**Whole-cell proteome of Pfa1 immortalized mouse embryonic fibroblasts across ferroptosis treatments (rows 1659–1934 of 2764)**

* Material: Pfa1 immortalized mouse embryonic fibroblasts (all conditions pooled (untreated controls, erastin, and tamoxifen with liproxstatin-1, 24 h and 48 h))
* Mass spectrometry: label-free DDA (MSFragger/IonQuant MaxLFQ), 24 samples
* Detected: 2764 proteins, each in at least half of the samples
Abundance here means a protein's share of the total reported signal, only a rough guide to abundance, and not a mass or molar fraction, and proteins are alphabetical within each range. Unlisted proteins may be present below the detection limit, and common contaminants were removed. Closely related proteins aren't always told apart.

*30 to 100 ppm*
{"gene": "Apbb1ip", "accession": "Q8R5A3", "name": "Amyloid beta A4 precursor protein-binding family B member 1-interacting protein"}
{"gene": "Arpc5l", "accession": "Q9D898", "name": "Actin-related protein 2/3 complex subunit 5-like protein"}
{"gene": "Atad3", "accession": "LVSRPQDALEGVILSPSLEAR", "name": "ATPase family AAA domain-containing protein 3"}
{"gene": "Atp1b3", "accession": "P97370", "name": "Sodium/potassium-transporting ATPase subunit beta-3"}
{"gene": "Atp6v0d1", "accession": "P51863", "name": "V-type proton ATPase subunit d 1"}
{"gene": "Cdk11b", "accession": "P24788", "name": "Cyclin-dependent kinase 11B"}
{"gene": "Cox5b", "accession": "P19536", "name": "Cytochrome c oxidase subunit 5B, mitochondrial"}
{"gene": "Cox7c", "accession": "P17665", "name": "Cytochrome c oxidase subunit 7C, mitochondrial"}
{"gene": "Cwc15", "accession": "Q9JHS9", "name": "Spliceosome-associated protein CWC15 homolog"}
{"gene": "Cwc22", "accession": "Q8C5N3", "name": "Pre-mRNA-splicing factor CWC22 homolog"}
{"gene": "Dlgap5", "accession": "Q8K4R9", "name": "Disks large-associated protein 5"}
{"gene": "Fhl2", "accession": "O70433", "name": "Four and a half LIM domains protein 2"}
{"gene": "Hmgn1", "accession": "P18608", "name": "Non-histone chromosomal protein HMG-14"}
{"gene": "Ist1", "accession": "Q9CX00", "name": "IST1 homolog"}
{"gene": "Lpp", "accession": "Q8BFW7", "name": "Lipoma-preferred partner homolog"}
{"gene": "Lsm3", "accession": "P62311", "name": "U6 snRNA-associated Sm-like protein LSm3"}
{"gene": "Lss", "accession": "Q8BLN5", "name": "Lanosterol synthase"}
{"gene": "Mecr", "accession": "Q9DCS3", "name": "Enoyl-[acyl-carrier-protein] reductase, mitochondrial"}
{"gene": "Mix23", "accession": "Q8R3Q6", "name": "Protein MIX23"}
{"gene": "Mrpl44", "accession": "Q9CY73", "name": "Large ribosomal subunit protein mL44"}
{"gene": "Mtpap", "accession": "Q9D0D3", "name": "Poly(A) RNA polymerase, mitochondrial"}
{"gene": "Myg1", "accession": "Q9JK81", "name": "MYG1 exonuclease"}
{"gene": "Ogt", "accession": "Q8CGY8", "name": "UDP-N-acetylglucosamine--peptide N-acetylglucosaminyltransferase 110 kDa subunit"}
{"gene": "Pgm1", "accession": "Q9D0F9", "name": "Phosphoglucomutase-1"}
{"gene": "Praf2", "accession": "Q9JIG8", "name": "PRA1 family protein 2"}
{"gene": "Ptges2", "accession": "Q8BWM0", "name": "Prostaglandin E synthase 2"}
{"gene": "Rnf2", "accession": "Q9CQJ4", "name": "E3 ubiquitin-protein ligase RING2"}
{"gene": "Rtn3", "accession": "Q9ES97", "name": "Reticulon-3"}
{"gene": "Soat1", "accession": "Q61263", "name": "Sterol O-acyltransferase 1"}
{"gene": "Tns3", "accession": "Q5SSZ5", "name": "Tensin-3"}
{"gene": "Utp4", "accession": "Q8R2N2", "name": "U3 small nucleolar RNA-associated protein 4 homolog"}

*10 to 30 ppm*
{"gene": "Acaa2", "protein id": "Q8BWT1", "protein": "3-ketoacyl-CoA thiolase, mitochondrial"}
{"gene": "Acadvl", "protein id": "P50544", "protein": "Very long-chain specific acyl-CoA dehydrogenase, mitochondrial"}
{"gene": "Acsl5", "protein id": "Q8JZR0", "protein": "Long-chain-fatty-acid--CoA ligase 5"}
{"gene": "Actr1b", "protein id": "Q8R5C5", "protein": "Beta-centractin"}
{"gene": "Adprh", "protein id": "P54923", "protein": "ADP-ribosylhydrolase ARH1"}
{"gene": "Agfg2", "protein id": "Q80WC7", "protein": "Arf-GAP domain and FG repeat-containing protein 2"}
{"gene": "Anxa11", "protein id": "P97384", "protein": "Annexin A11"}
{"gene": "Ap2a1", "protein id": "P17426", "protein": "AP-2 complex subunit alpha-1"}
{"gene": "Ap2s1", "protein id": "P62743", "protein": "AP-2 complex subunit sigma"}
{"gene": "Aqp1", "protein id": "Q02013", "protein": "Aquaporin-1"}
{"gene": "Arf5", "protein id": "P84084", "protein": "ADP-ribosylation factor 5"}
{"gene": "Arf6", "protein id": "P62331", "protein": "ADP-ribosylation factor 6"}
{"gene": "Arfgap1", "protein id": "Q9EPJ9", "protein": "ADP-ribosylation factor GTPase-activating protein 1"}
{"gene": "Arfgap2", "protein id": "Q99K28", "protein": "ADP-ribosylation factor GTPase-activating protein 2"}
{"gene": "Arglu1", "protein id": "Q3UL36", "protein": "Arginine and glutamate-rich protein 1"}
{"gene": "Arhgap17", "protein id": "Q3UIA2", "protein": "Rho GTPase-activating protein 17"}
{"gene": "Arl1", "protein id": "P61211", "protein": "ADP-ribosylation factor-like protein 1"}
{"gene": "Armc1", "protein id": "Q9D7A8", "protein": "Armadillo repeat-containing protein 1"}
{"gene": "Arpp19", "protein id": "P56212", "protein": "cAMP-regulated phosphoprotein 19"}
{"gene": "Atg3", "protein id": "Q9CPX6", "protein": "Ubiquitin-like-conjugating enzyme ATG3"}
{"gene": "Atp6ap1", "protein id": "Q9R1Q9", "protein": "V-type proton ATPase subunit S1"}
{"gene": "Atp6v1e1", "protein id": "P50518", "protein": "V-type proton ATPase subunit E 1"}
{"gene": "Atxn3", "protein id": "Q9CVD2", "protein": "Ataxin-3"}
{"gene": "B3glct", "protein id": "Q8BHT6", "protein": "Beta-1,3-glucosyltransferase"}
{"gene": "Baz1a", "protein id": "O88379", "protein": "Bromodomain adjacent to zinc finger domain protein 1A"}
{"gene": "Bccip", "protein id": "Q9CWI3", "protein": "BRCA2 and CDKN1A-interacting protein"}
{"gene": "Bcl2l13", "protein id": "P59017", "protein": "Bcl-2-like protein 13"}
{"gene": "Blvrb", "protein id": "Q923D2", "protein": "Flavin reductase (NADPH)"}
{"gene": "Bola2", "protein id": "Q8BGS2", "protein": "BolA-like protein 2"}
{"gene": "Cbx1", "protein id": "P83917", "protein": "Chromobox protein homolog 1"}
{"gene": "Ccna2", "protein id": "P51943", "protein": "Cyclin-A2"}
{"gene": "Cd2ap", "protein id": "Q9JLQ0", "protein": "CD2-associated protein"}
{"gene": "Cd47", "protein id": "Q61735", "protein": "Leukocyte surface antigen CD47"}
{"gene": "Cdk7", "protein id": "Q03147", "protein": "Cyclin-dependent kinase 7"}
{"gene": "Celf1", "protein id": "P28659", "protein": "CUGBP Elav-like family member 1"}
{"gene": "Cep55", "protein id": "Q8BT07", "protein": "Centrosomal protein of 55 kDa"}
{"gene": "Cers2", "protein id": "Q924Z4", "protein": "Ceramide synthase 2"}
{"gene": "Ciapin1", "protein id": "Q8WTY4", "protein": "Anamorsin"}
{"gene": "Clasp1", "protein id": "Q80TV8", "protein": "CLIP-associating protein 1"}
{"gene": "Clcc1", "protein id": "Q99LI2", "protein": "Chloride channel CLIC-like protein 1"}
{"gene": "Clptm1", "protein id": "Q8VBZ3", "protein": "Putative lipid scramblase CLPTM1"}
{"gene": "Cnot9", "protein id": "Q9JKY0", "protein": "CCR4-NOT transcription complex subunit 9"}
{"gene": "Cobll1", "protein id": "Q3UMF0", "protein": "Cordon-bleu protein-like 1"}
{"gene": "Comt", "protein id": "O88587", "protein": "Catechol O-methyltransferase"}
{"gene": "Cops5", "protein id": "O35864", "protein": "COP9 signalosome complex subunit 5"}
{"gene": "Coro1b", "protein id": "Q9WUM3", "protein": "Coronin-1B"}
{"gene": "Cpsf3", "protein id": "Q9QXK7", "protein": "Cleavage and polyadenylation specificity factor subunit 3"}
{"gene": "Creb1", "protein id": "Q01147", "protein": "Cyclic AMP-responsive element-binding protein 1"}
{"gene": "Crlf3", "protein id": "Q9Z2L7", "protein": "Cytokine receptor-like factor 3"}
{"gene": "Cryz", "protein id": "P47199", "protein": "Quinone oxidoreductase"}
{"gene": "Ddx52", "protein id": "Q8K301", "protein": "Probable ATP-dependent RNA helicase DDX52"}
{"gene": "Denr", "protein id": "Q9CQJ6", "protein": "Density-regulated protein"}
{"gene": "Dnaaf5", "protein id": "B9EJR8", "protein": "Dynein axonemal assembly factor 5"}
{"gene": "Dvl2", "protein id": "Q60838", "protein": "Segment polarity protein dishevelled homolog DVL-2"}
{"gene": "Dync1li2", "protein id": "Q6PDL0", "protein": "Cytoplasmic dynein 1 light intermediate chain 2"}
{"gene": "Dynll2", "protein id": "Q9D0M5", "protein": "Dynein light chain 2, cytoplasmic"}
{"gene": "Efhd2", "protein id": "Q9D8Y0", "protein": "EF-hand domain-containing protein D2"}
{"gene": "Ehd4", "protein id": "Q9EQP2", "protein": "EH domain-containing protein 4"}
{"gene": "Eif2b1", "protein id": "Q99LC8", "protein": "Translation initiation factor eIF2B subunit alpha"}
{"gene": "Eif2b4", "protein id": "Q61749", "protein": "Translation initiation factor eIF2B subunit delta"}
{"gene": "Elp2", "protein id": "Q91WG4", "protein": "Elongator complex protein 2"}
{"gene": "Elp4", "protein id": "Q9ER73", "protein": "Elongator complex protein 4"}
{"gene": "Emc7", "protein id": "Q9EP72", "protein": "Endoplasmic reticulum membrane protein complex subunit 7"}
{"gene": "Epdr1", "protein id": "Q99M71", "protein": "Mammalian ependymin-related protein 1"}
{"gene": "Epha2", "protein id": "Q03145", "protein": "Ephrin type-A receptor 2"}
{"gene": "Eps15l1", "protein id": "Q60902", "protein": "Epidermal growth factor receptor substrate 15-like 1"}
{"gene": "Erap1", "protein id": "Q9EQH2", "protein": "Endoplasmic reticulum aminopeptidase 1"}
{"gene": "Exosc5", "protein id": "Q9CRA8", "protein": "Exosome complex component RRP46"}
{"gene": "Fads2", "protein id": "Q9Z0R9", "protein": "Acyl-CoA 6-desaturase"}
{"gene": "Fads3", "protein id": "Q9JJE7", "protein": "Fatty acid desaturase 3"}
{"gene": "Fam114a1", "protein id": "Q9D281", "protein": "Protein Noxp20"}
{"gene": "Fkbp8", "protein id": "O35465", "protein": "Peptidyl-prolyl cis-trans isomerase FKBP8"}
{"gene": "Gaa", "protein id": "P70699", "protein": "Lysosomal alpha-glucosidase"}
{"gene": "Gigyf2", "protein id": "Q6Y7W8", "protein": "GRB10-interacting GYF protein 2"}
{"gene": "Glipr2", "protein id": "Q9CYL5", "protein": "Golgi-associated plant pathogenesis-related protein 1"}
{"gene": "Gna11", "protein id": "P21278", "protein": "Guanine nucleotide-binding protein subunit alpha-11"}
{"gene": "Gnpnat1", "protein id": "Q9JK38", "protein": "Glucosamine 6-phosphate N-acetyltransferase"}
{"gene": "Golt1b", "protein id": "Q9CR60", "protein": "Vesicle transport protein GOT1B"}
{"gene": "Gpx8", "protein id": "Q9D7B7", "protein": "Probable glutathione peroxidase 8"}
{"gene": "Grn", "protein id": "P28798", "protein": "Progranulin"}
{"gene": "Gsta2", "protein id": "P10648", "protein": "Glutathione S-transferase A2"}
{"gene": "Gstm1", "protein id": "P10649", "protein": "Glutathione S-transferase Mu 1"}
{"gene": "Gtf2e1", "protein id": "Q9D0D5", "protein": "General transcription factor IIE subunit 1"}
{"gene": "Gusb", "protein id": "P12265", "protein": "Beta-glucuronidase"}
{"gene": "Hdac2", "protein id": "P70288", "protein": "Histone deacetylase 2"}
{"gene": "Hdgfl2", "protein id": "Q3UMU9", "protein": "Hepatoma-derived growth factor-related protein 2"}
{"gene": "Hectd1", "protein id": "Q69ZR2", "protein": "E3 ubiquitin-protein ligase HECTD1"}
{"gene": "Hip1", "protein id": "Q8VD75", "protein": "Huntingtin-interacting protein 1"}
{"gene": "Hnrnph2", "protein id": "P70333", "protein": "Heterogeneous nuclear ribonucleoprotein H2"}
{"gene": "Hspg2", "protein id": "Q05793", "protein": "Basement membrane-specific heparan sulfate proteoglycan core protein"}
{"gene": "Ifi204", "protein id": "P0DOV2", "protein": "Interferon-activable protein 204"}
{"gene": "Irf2bp2", "protein id": "E9Q1P8", "protein": "Interferon regulatory factor 2-binding protein 2"}
{"gene": "Junb", "protein id": "P09450", "protein": "Transcription factor JunB"}
{"gene": "Kif23", "protein id": "E9Q5G3", "protein": "Kinesin-like protein KIF23"}
{"gene": "KSVDDYQECYLAMVPSHAVVAR", "protein id": "KSVDDYQECYLAMVPSHAVVAR", "protein": "Serotransferrin"}
{"gene": "Lamtor3", "protein id": "O88653", "protein": "Ragulator complex protein LAMTOR3"}
{"gene": "Lims1", "protein id": "Q99JW4", "protein": "LIM and senescent cell antigen-like-containing domain protein 1"}
{"gene": "LRWD1", "protein id": "Q8BUI3", "protein": "Leucine-rich repeat and WD repeat-containing protein 1"}
{"gene": "Lsm4", "protein id": "Q9QXA5", "protein": "U6 snRNA-associated Sm-like protein LSm4"}
{"gene": "Lsm5", "protein id": "P62322", "protein": "U6 snRNA-associated Sm-like protein LSm5"}
{"gene": "Lyrm4", "protein id": "Q8K215", "protein": "LYR motif-containing protein 4"}
{"gene": "Mad2l1", "protein id": "Q9Z1B5", "protein": "Mitotic spindle assembly checkpoint protein MAD2A"}
{"gene": "Mapre2", "protein id": "Q8R001", "protein": "Microtubule-associated protein RP/EB family member 2"}
{"gene": "Mbd3", "protein id": "Q9Z2D8", "protein": "Methyl-CpG-binding domain protein 3"}
{"gene": "Mettl1", "protein id": "Q9Z120", "protein": "tRNA (guanine-N(7)-)-methyltransferase"}
{"gene": "Mff", "protein id": "Q6PCP5", "protein": "Mitochondrial fission factor"}
{"gene": "Micos10", "protein id": "Q7TNS2", "protein": "MICOS complex subunit Mic10"}
{"gene": "Mmgt1", "protein id": "Q8K273", "protein": "ER membrane protein complex subunit 5"}
{"gene": "Mpp1", "protein id": "P70290", "protein": "55 kDa erythrocyte membrane protein"}
{"gene": "Mrc2", "protein id": "Q64449", "protein": "C-type mannose receptor 2"}
{"gene": "Mre11", "protein id": "Q61216", "protein": "Double-strand break repair protein MRE11"}
{"gene": "Mrpl10", "protein id": "Q3TBW2", "protein": "Large ribosomal subunit protein uL10m"}
{"gene": "Mrpl27", "protein id": "Q99N92", "protein": "Large ribosomal subunit protein bL27m"}
{"gene": "Mrpl38", "protein id": "Q8K2M0", "protein": "Large ribosomal subunit protein mL38"}
{"gene": "Mrpl46", "protein id": "Q9EQI8", "protein": "Large ribosomal subunit protein mL46"}
{"gene": "Mrps16", "protein id": "Q9CPX7", "protein": "Small ribosomal subunit protein bS16m"}
{"gene": "Mrps26", "protein id": "Q80ZS3", "protein": "Small ribosomal subunit protein mS26"}
{"gene": "Mrps31", "protein id": "Q61733", "protein": "Small ribosomal subunit protein mS31"}
{"gene": "Mrps5", "protein id": "Q99N87", "protein": "Small ribosomal subunit protein uS5m"}
{"gene": "Mrps6", "protein id": "P58064", "protein": "Small ribosomal subunit protein bS6m"}
{"gene": "Mrps7", "protein id": "Q80X85", "protein": "Small ribosomal subunit protein uS7m"}
{"gene": "Mrps9", "protein id": "Q9D7N3", "protein": "Small ribosomal subunit protein uS9m"}
{"gene": "Mtx1", "protein id": "P47802", "protein": "Metaxin-1"}
{"gene": "Myadm", "protein id": "O35682", "protein": "Myeloid-associated differentiation marker"}
{"gene": "Nae1", "protein id": "Q8VBW6", "protein": "NEDD8-activating enzyme E1 regulatory subunit"}
{"gene": "Naxe", "protein id": "Q8K4Z3", "protein": "NAD(P)H-hydrate epimerase"}
{"gene": "Ndufa9", "protein id": "Q9DC69", "protein": "NADH dehydrogenase [ubiquinone] 1 alpha subcomplex subunit 9, mitochondrial"}
{"gene": "Ndufc2", "protein id": "Q9CQ54", "protein": "NADH dehydrogenase [ubiquinone] 1 subunit C2"}
{"gene": "Ndufs2", "protein id": "Q91WD5", "protein": "NADH dehydrogenase [ubiquinone] iron-sulfur protein 2, mitochondrial"}
{"gene": "Nol10", "protein id": "Q5RJG1", "protein": "Nucleolar protein 10"}
{"gene": "Nol7", "protein id": "Q9D7Z3", "protein": "U3 small nucleolar RNA-associated protein NOL7"}
{"gene": "Nptn", "protein id": "P97300", "protein": "Neuroplastin"}
{"gene": "Nradd", "protein id": "Q8CJ26", "protein": "Death domain-containing membrane protein NRADD"}
{"gene": "Nras", "protein id": "P08556", "protein": "GTPase NRas"}
{"gene": "Nrbp1", "protein id": "Q99J45", "protein": "Nuclear receptor-binding protein"}
{"gene": "Nsa2", "protein id": "Q9CR47", "protein": "Ribosome biogenesis protein NSA2 homolog"}
{"gene": "Nt5c3b", "protein id": "Q3UFY7", "protein": "7-methylguanosine phosphate-specific 5'-nucleotidase"}
{"gene": "Nucks1", "protein id": "Q80XU3", "protein": "Nuclear ubiquitous casein and cyclin-dependent kinase substrate 1"}
{"gene": "Nup54", "protein id": "Q8BTS4", "protein": "Nuclear pore complex protein Nup54"}
{"gene": "Nup85", "protein id": "Q8R480", "protein": "Nuclear pore complex protein Nup85"}
{"gene": "Nutf2", "protein id": "P61971", "protein": "Nuclear transport factor 2"}
{"gene": "Nvl", "protein id": "Q9DBY8", "protein": "Nuclear valosin-containing protein-like"}
{"gene": "Nxn", "protein id": "P97346", "protein": "Nucleoredoxin"}
{"gene": "Ociad1", "protein id": "Q9CRD0", "protein": "OCIA domain-containing protein 1"}
{"gene": "Oga", "protein id": "Q9EQQ9", "protein": "Protein O-GlcNAcase"}
{"gene": "Osbp", "protein id": "Q3B7Z2", "protein": "Oxysterol-binding protein 1"}
{"gene": "Pbk", "protein id": "Q9JJ78", "protein": "Lymphokine-activated killer T-cell-originated protein kinase"}
{"gene": "Pbrm1", "protein id": "Q8BSQ9", "protein": "Protein polybromo-1"}
{"gene": "Pdhx", "protein id": "Q8BKZ9", "protein": "Pyruvate dehydrogenase protein X component, mitochondrial"}
{"gene": "Pef1", "protein id": "Q8BFY6", "protein": "Peflin"}
{"gene": "Pin1", "protein id": "Q9QUR7", "protein": "Peptidyl-prolyl cis-trans isomerase NIMA-interacting 1"}
{"gene": "Pin4", "protein id": "Q9CWW6", "protein": "Peptidyl-prolyl cis-trans isomerase NIMA-interacting 4"}
{"gene": "Pitpna", "protein id": "P53810", "protein": "Phosphatidylinositol transfer protein alpha isoform"}
{"gene": "Pla2g4a", "protein id": "P47713", "protein": "Cytosolic phospholipase A2"}
{"gene": "Plrg1", "protein id": "Q922V4", "protein": "Pleiotropic regulator 1"}
{"gene": "Pnpt1", "protein id": "Q8K1R3", "protein": "Polyribonucleotide nucleotidyltransferase 1, mitochondrial"}
{"gene": "Polr1b", "protein id": "P70700", "protein": "DNA-directed RNA polymerase I subunit RPA2"}
{"gene": "Polr2c", "protein id": "P97760", "protein": "DNA-directed RNA polymerase II subunit RPB3"}
{"gene": "Polr2j", "protein id": "O08740", "protein": "DNA-directed RNA polymerase II subunit RPB11"}
{"gene": "Ppig", "protein id": "A2AR02", "protein": "Peptidyl-prolyl cis-trans isomerase G"}
{"gene": "Ppil1", "protein id": "Q9D0W5", "protein": "Peptidyl-prolyl cis-trans isomerase-like 1"}
{"gene": "Ppp1r7", "protein id": "Q3UM45", "protein": "Protein phosphatase 1 regulatory subunit 7"}
{"gene": "Ppp2r1b", "protein id": "Q7TNP2", "protein": "Serine/threonine-protein phosphatase 2A 65 kDa regulatory subunit A beta isoform"}
{"gene": "Ppp6r3", "protein id": "Q922D4", "protein": "Serine/threonine-protein phosphatase 6 regulatory subunit 3"}
{"gene": "Prim1", "protein id": "P20664", "protein": "DNA primase small subunit"}
{"gene": "Prim2", "protein id": "P33610", "protein": "DNA primase large subunit"}
{"gene": "Prkaca", "protein id": "P05132", "protein": "cAMP-dependent protein kinase catalytic subunit alpha"}
{"gene": "Prpf31", "protein id": "Q8CCF0", "protein": "U4/U6 small nuclear ribonucleoprotein Prp31"}
{"gene": "Prpf38b", "protein id": "Q80SY5", "protein": "Pre-mRNA-splicing factor 38B"}
{"gene": "Pura", "protein id": "P42669", "protein": "Transcriptional activator protein Pur-alpha"}
{"gene": "Pym1", "protein id": "Q8CHP5", "protein": "Partner of Y14 and mago"}
{"gene": "Qdpr", "protein id": "Q8BVI4", "protein": "Dihydropteridine reductase"}
{"gene": "Rab21", "protein id": "P35282", "protein": "Ras-related protein Rab-21"}
{"gene": "Rab31", "protein id": "Q921E2", "protein": "Ras-related protein Rab-31"}
{"gene": "Rae1", "protein id": "Q8C570", "protein": "mRNA export factor"}
{"gene": "Rbm10", "protein id": "LACLLCR", "protein": "RNA-binding protein 10"}
{"gene": "Rbm17", "protein id": "Q8JZX4", "protein": "Splicing factor 45"}
{"gene": "Rbm27", "protein id": "Q5SFM8", "protein": "RNA-binding protein 27"}
{"gene": "Rbpms2", "protein id": "Q8VC52", "protein": "RNA-binding protein with multiple splicing 2"}
{"gene": "Rdh11", "protein id": "Q9QYF1", "protein": "Retinol dehydrogenase 11"}
{"gene": "Rer1", "protein id": "Q9CQU3", "protein": "Protein RER1"}
{"gene": "Rhot1", "protein id": "Q8BG51", "protein": "Mitochondrial Rho GTPase 1"}
{"gene": "Rnmt", "protein id": "Q9D0L8", "protein": "mRNA cap guanine-N(7) methyltransferase"}
{"gene": "Rpl37", "protein id": "Q9D823", "protein": "Large ribosomal subunit protein eL37"}
{"gene": "Rps6ka3", "protein id": "P18654", "protein": "Ribosomal protein S6 kinase alpha-3"}
{"gene": "Rrp15", "protein id": "Q9CYX7", "protein": "RRP15-like protein"}
{"gene": "Rrp7a", "protein id": "Q9D1C9", "protein": "Ribosomal RNA-processing protein 7 homolog A"}
{"gene": "Rwdd1", "protein id": "Q9CQK7", "protein": "RWD domain-containing protein 1"}
{"gene": "Scarb1", "protein id": "Q61009", "protein": "Scavenger receptor class B member 1"}
{"gene": "Sdad1", "protein id": "Q80UZ2", "protein": "Protein SDA1 homolog"}
{"gene": "Sec61g", "protein id": "P60060", "protein": "Protein transport protein Sec61 subunit gamma"}
{"gene": "Sec63", "protein id": "Q8VHE0", "protein": "Translocation protein SEC63 homolog"}
{"gene": "Serf2", "protein id": "P84102", "protein": "Small EDRK-rich factor 2"}
{"gene": "Sf3b5", "protein id": "Q923D4", "protein": "Splicing factor 3B subunit 5"}
{"gene": "Sfr1", "protein id": "Q8BP27", "protein": "Swi5-dependent recombination DNA repair protein 1 homolog"}
{"gene": "Sh3kbp1", "protein id": "Q8R550", "protein": "SH3 domain-containing kinase-binding protein 1"}
{"gene": "Slc12a9", "protein id": "Q99MR3", "protein": "Solute carrier family 12 member 9"}
{"gene": "Slc25a11", "protein id": "Q9CR62", "protein": "Mitochondrial 2-oxoglutarate/malate carrier protein"}
{"gene": "Slc25a13", "protein id": "Q9QXX4", "protein": "Electrogenic aspartate/glutamate antiporter SLC25A13, mitochondrial"}
{"gene": "Slc6a6", "protein id": "O35316", "protein": "Sodium- and chloride-dependent taurine transporter"}
{"gene": "Slfn9", "protein id": "B1ARD6", "protein": "Schlafen family member 9"}
{"gene": "Smap", "protein id": "Q9R0P4", "protein": "Small acidic protein"}
{"gene": "Smarce1", "protein id": "O54941", "protein": "SWI/SNF-related matrix-associated actin-dependent regulator of chromatin subfamily E member 1"}
{"gene": "Smpdl3b", "protein id": "P58242", "protein": "Acid sphingomyelinase-like phosphodiesterase 3b"}
{"gene": "Smurf1", "protein id": "Q9CUN6", "protein": "E3 ubiquitin-protein ligase SMURF1"}
{"gene": "Spcs3", "protein id": "Q6ZWQ7", "protein": "Signal peptidase complex subunit 3"}
{"gene": "Sra1", "protein id": "Q80VJ2", "protein": "Steroid receptor RNA activator 1"}
{"gene": "Srfbp1", "protein id": "Q9CZ91", "protein": "Serum response factor-binding protein 1"}
{"gene": "Srp14", "protein id": "P16254", "protein": "Signal recognition particle 14 kDa protein"}
{"gene": "Srp19", "protein id": "Q9D7A6", "protein": "Signal recognition particle 19 kDa protein"}
{"gene": "Srpra", "protein id": "Q9DBG7", "protein": "Signal recognition particle receptor subunit alpha"}
{"gene": "Srsf4", "protein id": "Q8VE97", "protein": "Serine/arginine-rich splicing factor 4"}
{"gene": "Ssbp1", "protein id": "Q9CYR0", "protein": "Single-stranded DNA-binding protein, mitochondrial"}
{"gene": "Ssr3", "protein id": "Q9DCF9", "protein": "Translocon-associated protein subunit gamma"}
{"gene": "Stk39", "protein id": "Q9Z1W9", "protein": "STE20/SPS1-related proline-alanine-rich protein kinase"}
{"gene": "Stxbp1", "protein id": "O08599", "protein": "Syntaxin-binding protein 1"}
{"gene": "Sub1", "protein id": "P11031", "protein": "Activated RNA polymerase II transcriptional coactivator p15"}
{"gene": "Sun2", "protein id": "Q8BJS4", "protein": "SUN domain-containing protein 2"}
{"gene": "Supt6h", "protein id": "Q62383", "protein": "Transcription elongation factor SPT6"}
{"gene": "Thumpd1", "protein id": "Q99J36", "protein": "THUMP domain-containing protein 1"}
{"gene": "Tomm20", "protein id": "Q9DCC8", "protein": "Mitochondrial import receptor subunit TOM20 homolog"}
{"gene": "Top2b", "protein id": "Q64511", "protein": "DNA topoisomerase 2-beta"}
{"gene": "Tpd52", "protein id": "Q62393", "protein": "Tumor protein D52"}
{"gene": "Tpm2", "protein id": "P58774", "protein": "Tropomyosin beta chain"}
{"gene": "Tsn", "protein id": "Q62348", "protein": "Translin"}
{"gene": "Ttc1", "protein id": "Q91Z38", "protein": "Tetratricopeptide repeat protein 1"}
{"gene": "Tubg1", "protein id": "P83887", "protein": "Tubulin gamma-1 chain"}
{"gene": "Txn2", "protein id": "P97493", "protein": "Thioredoxin, mitochondrial"}
{"gene": "Uba52", "protein id": "P62984", "protein": "Ubiquitin-ribosomal protein eL40 fusion protein"}
{"gene": "Uba6", "protein id": "Q8C7R4", "protein": "Ubiquitin-like modifier-activating enzyme 6"}
{"gene": "Ube2o", "protein id": "Q6ZPJ3", "protein": "(E3-independent) E2 ubiquitin-conjugating enzyme UBE2O"}
{"gene": "Ube2s", "protein id": "Q921J4", "protein": "Ubiquitin-conjugating enzyme E2 S"}
{"gene": "Ube3a", "protein id": "O08759", "protein": "Ubiquitin-protein ligase E3A"}
{"gene": "Ubxn4", "protein id": "Q8VCH8", "protein": "UBX domain-containing protein 4"}
{"gene": "Ubxn7", "protein id": "Q6P5G6", "protein": "UBX domain-containing protein 7"}
{"gene": "Ugt1a6", "protein id": "Q64435", "protein": "UDP-glucuronosyltransferase 1A6"}
{"gene": "Vkorc1l1", "protein id": "Q6TEK5", "protein": "Vitamin K epoxide reductase complex subunit 1-like protein 1"}
{"gene": "Vma21", "protein id": "Q78T54", "protein": "Vacuolar ATPase assembly integral membrane protein Vma21"}
{"gene": "Vta1", "protein id": "Q9CR26", "protein": "Vacuolar protein sorting-associated protein VTA1 homolog"}
{"gene": "Wbp11", "protein id": "Q923D5", "protein": "WW domain-binding protein 11"}
{"gene": "Yars2", "protein id": "Q8BYL4", "protein": "Tyrosine--tRNA ligase, mitochondrial"}
{"gene": "Zc2hc1a", "protein id": "Q8BJH1", "protein": "Zinc finger C2HC domain-containing protein 1A"}
{"gene": "Zfp28", "protein id": "P10078", "protein": "Zinc finger protein 28"}
{"gene": "Zmpste24", "protein id": "Q80W54", "protein": "CAAX prenyl protease 1 homolog"}
{"gene": "Zranb2", "protein id": "Q9R020", "protein": "Zinc finger Ran-binding domain-containing protein 2"}